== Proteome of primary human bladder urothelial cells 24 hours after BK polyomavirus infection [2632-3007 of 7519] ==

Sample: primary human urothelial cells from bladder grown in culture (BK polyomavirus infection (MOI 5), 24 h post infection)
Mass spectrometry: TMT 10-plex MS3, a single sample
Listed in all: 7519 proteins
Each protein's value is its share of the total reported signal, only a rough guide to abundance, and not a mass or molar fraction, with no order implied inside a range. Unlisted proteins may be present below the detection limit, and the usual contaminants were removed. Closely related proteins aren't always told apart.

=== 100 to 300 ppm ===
symbol,accession
ADAMTS1,Q9UHI8
AKT2,P31751
ANKS1A,Q92625
ARFIP2,P53365
ARHGAP17,Q68EM7
ARMC8,Q8IUR7
AVEN,Q9NQS1
B3GLCT,Q6Y288
BCL7A,Q4VC05
CARS2,Q9HA77
CDK13,Q14004
CENPE,Q02224
CERT1,Q9Y5P4
CHD8,Q9HCK8
CHTF18,Q8WVB6
CRLF3,Q8IUI8
CSNK2B,Q5SRQ6
CWC27,Q6UX04
DDOST,P39656
DDRGK1,Q96HY6
DENND10,Q8TCE6
DERA,Q9Y315
DGKZ,Q13574
DHX33,Q9H6R0
DHX8,Q14562
DIABLO,Q9NR28
DLGAP5,Q15398
DNAJA3,Q96EY1
DNAJB12,J3KPS0
DUOX1,Q9NRD9
DVL1,O14640
DYSF,O75923
EIF6,P56537
ELP3,Q9H9T3
FAM50A,Q14320
FAM83G,A6ND36
FTH1,P02794
GCC1,Q96CN9
GLE1,Q53GS7
GM2A,P17900
GRK2,P25098
GTF2F1,P35269
H2AZ1,P0C0S5
HEBP1,Q9NRV9
HMMR,O75330
IBTK,Q9P2D0
IFRD2,Q12894
IL1A,P01583
INTS6,Q9UL03
IRGQ,Q8WZA9
JAK1,P23458
KDM5B,Q9UGL1
KPNA4,O00629
LAMP1,P11279
LARP4,Q71RC2
LYPLAL1,Q5VWZ2
MAP3K20,Q9NYL2
MBIP,Q9NS73
MINK1,Q8N4C8
MRPL24,Q96A35
MRPL9,Q9BYD2
MRPS6,P82932
MRTFB,Q9ULH7
NAA35,Q5VZE5
NCAPD3,P42695
NDUFB10,O96000
NDUFB6,O95139
NDUFS2,O75306
NDUFV3,P56181
NIT1,Q86X76
NOL9,Q5SY16
NRP1,O14786
NSD3,Q9BZ95
OAS2,P29728
ORC3,Q9UBD5
OSTF1,Q92882
PALS1,Q8N3R9
PDCD10,Q9BUL8
PNISR,Q8TF01
POFUT1,Q9H488
POLE,Q07864
PPAT,Q06203
PRIMPOL,Q96LW4
PTK6,Q13882
RAB5C,P51148
RAD21,O60216
REL,Q04864
RFC3,P40938
RHEB,Q15382
RIGI,O95786
RNF25,Q96BH1
RPF2,Q9H7B2
RPP30,P78346
RRP7A,Q9Y3A4
RSBN1,Q5VWQ0
SH3BP4,Q9P0V3
SKIC2,Q15477
SLC4A1AP,Q9BWU0
SMAP,O00193
SMARCD2,Q92925
SMC6,Q96SB8
SNX18,Q96RF0
SRBD1,Q8N5C6
SREK1,Q8WXA9
SRP19,P09132
SRSF7,Q16629
STAMBP,O95630
STAT5A,P42229
STAU2,Q9NUL3
TDP1,Q9NUW8
THYN1,Q9P016
TTC4,O95801
TUT4,Q5TAX3
UFD1,Q92890
VPS25,Q9BRG1
WDR7,Q9Y4E6
XRCC4,Q13426
YES1,J3QRU1
ZC3H13,Q5T200
ZCCHC8,Q6NZY4
ZNF687,Q8N1G0

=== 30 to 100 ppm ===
symbol,accession
AAMP,C9JEH3
AARS2,Q5JTZ9
AATF,Q9NY61
ACOT8,O14734
AJUBA,Q96IF1
AKR1B10,O60218
ALDH16A1,Q8IZ83
ALDH3A1,P30838
ALG5,Q9Y673
ANKRD50,Q9ULJ7
ANP32B,Q92688
AP3B2,Q13367
ARHGAP32,A7KAX9
ARMC10,Q8N2F6
ATM,Q13315
ATOX1,E5RIM7
ATR,Q13535
BABAM2,Q9NXR7
BCAM,P50895
BCKDK,O14874
BICD1,Q96G01
CASC3,O15234
CASP3,P42574
CCZ1B,P86790
CDK5RAP2,Q96SN8
CEP131,Q9UPN4
CETN2,P41208
CHAF1A,Q13111
CHMP1B,Q7LBR1
CHMP2B,Q9UQN3
CKAP2,Q8WWK9
CLEC16A,Q2KHT3
COPS6,Q7L5N1
COPS8,Q99627
CPSF7,Q8N684
CTDP1,Q9Y5B0
CTSC,P53634
CWC22,Q9HCG8
DAAM1,Q9Y4D1
DAPK3,O43293
DCPS,Q96C86
DCUN1D1,Q96GG9
DDI2,Q5TDH0
DDX10,Q13206
DDX60,Q8IY21
DHX16,O60231
DIMT1,Q9UNQ2
DMXL2,Q8TDJ6
DPYSL4,O14531
ECHDC1,Q9NTX5
EDC3,Q96F86
EED,O75530
EMG1,Q92979
EML2,O95834
ENY2,Q9NPA8
EOGT,Q5NDL2
EP400,Q96L91
EPHB2,P29323
ETFDH,Q16134
FAM169A,Q9Y6X4
FASTKD2,Q9NYY8
FGD4,F8VWL3
FKBP11,Q9NYL4
FKBP3,Q00688
FLAD1,Q8NFF5
FNBP1L,Q5T0N5
FTSJ1,Q9UET6
GALNT1,Q10472
GATAD2A,Q86YP4
GET3,O43681
GID8,Q9NWU2
GK,P32189
GNA11,P29992
GNG12,Q9UBI6
GPKOW,Q92917
GRHPR,U3KQ56
GTF2E1,P29083
H0YHG0,H0YHG0
H1-0,P07305
H1-3,P16402
HAT1,O14929
HEATR3,Q7Z4Q2
HELZ,P42694
HELZ2,Q9BYK8
HMCES,Q96FZ2
HMGA1,P17096
HSPA1L,P34931
IFT74,Q96LB3
IGFBP2,P18065
ILKAP,Q9H0C8
INTS4,Q96HW7
IREB2,P48200
KAT8,Q9H7Z6
KDM1A,O60341
KDM1B,Q8NB78
KDM2A,Q9Y2K7
KIF26B,Q2KJY2
KIF3B,O15066
KLC4,Q9NSK0
KNL1,Q8NG31
LAMA1,P25391
LANCL1,O43813
LAS1L,Q9Y4W2
LEO1,Q8WVC0
LIMK2,P53671
LIMS1,P48059
LTV1,Q96GA3
MAP2,P11137
MBD2,Q9UBB5
MED13,Q9UHV7
METTL1,Q9UBP6
MFAP1,P55081
MICAL1,Q8TDZ2
MLKL,Q8NB16
MMAB,Q96EY8
MOCOS,Q96EN8
MPDZ,F5H1U9
MPI,P34949
MRPL17,Q9NRX2
MRPL45,Q9BRJ2
MRPS21,P82921
MRTO4,Q9UKD2
MT2A,P02795
MTCL2,O94964
MTMR6,Q9Y217
MTPN,P58546
NCDN,Q9UBB6
NCK2,O43639
NCOA4,Q13772
NCSTN,Q92542
NDUFAF2,Q8N183
NEDD1,Q8NHV4
NFX1,Q12986
NIPSNAP2,O75323
NLRP2,Q9NX02
NOA1,Q8NC60
NRAS,P01111
NUB1,H3BM74
NUDCD3,Q8IVD9
NUMB,P49757
NUP107,P57740
NUP35,Q8NFH5
NUSAP1,Q9BXS6
OCIAD1,Q9NX40
OS9,Q13438
OTUD7B,Q6GQQ9
PATL1,Q86TB9
PCID2,Q5JVF3
PDLIM4,P50479
PEPD,P12955
PHAX,Q9H814
PHKA1,P46020
PIK3R4,Q99570
PLXNB1,O43157
PNKP,Q96T60
POLA1,A6NMQ1
POLR3D,P05423
POM121,Q96HA1
PPHLN1,Q8NEY8
PPIF,P30405
PPM1F,P49593
PPP2R3A,Q06190
PPP4R3A,Q6IN85
PRCC,Q92733
PRKAG1,P54619
PSMB4,P28070
PSMF1,Q92530
PTPN14,Q15678
PTPN6,P29350
PYCR2,Q96C36
QRICH1,Q2TAL8
QSER1,Q2KHR3
QTRT1,Q9BXR0
RAB12,Q6IQ22
RAB22A,Q9UL26
RAB27B,O00194
RABGAP1L,Q5R372
RABGGTA,Q92696
RAC2,P15153
RB1CC1,Q8TDY2
RBBP8,I6L8A6
RBM6,P78332
RECQL5,O94762
RFC2,P35250
RFTN1,Q14699
RHOT2,Q8IXI1
RINT1,Q6NUQ1
RNF214,Q8ND24
RPRD1A,Q96P16
RPS24,P62847
RPS29,P62273
RRP15,Q9Y3B9
SAAL1,Q96ER3
SARS2,M0QWZ7
SCYL2,Q6P3W7
SFSWAP,Q12872
SH2D4A,Q9H788
SH3YL1,Q96HL8
SHROOM2,Q13796
SLU7,O95391
SMARCD1,Q96GM5
SNTB2,Q13425
SNX27,Q96L92
SPINT2,O43291
SPTY2D1,Q68D10
SQLE,Q14534
SRGAP2,O75044
SRPRB,Q9Y5M8
STK4,Q13043
STT3A,P46977
STX12,Q86Y82
TAB1,Q15750
TASOR2,Q5VWN6
TBC1D4,O60343
TBCC,Q15814
TBRG4,Q969Z0
TIAL1,Q01085
TIMM50,Q3ZCQ8
TLE3,H0YL70
TLR3,O15455
TM9SF2,Q99805
TMCO1,Q9UM00
TNIP1,Q15025
TOMM6,Q96B49
TRAPPC6B,Q86SZ2
TRAPPC9,Q96Q05
TRIM32,Q13049
TRIT1,Q9H3H1
TRNT1,Q96Q11
TSC22D1,Q15714
TTC12,Q9H892
TUBG1,P23258
UBAP1,Q9NZ09
UBE2G1,P62253
UBL5,Q9BZL1
URB1,O60287
URB2,Q14146
URGCP,Q8TCY9
USP25,Q9UHP3
VPS16,Q9H269
VPS51,Q9UID3
VPS8,Q8N3P4
VRK1,Q99986
VRK2,Q86Y07
VWA5A,O00534
WDFY1,Q8IWB7
WDR26,Q9H7D7
WDR33,Q9C0J8
WDR46,O15213
XPC,Q01831
ZC2HC1A,Q96GY0
ZMYM4,Q5VZL5
ZNF207,O43670
ZNF292,O60281
ZNF326,Q5BKZ1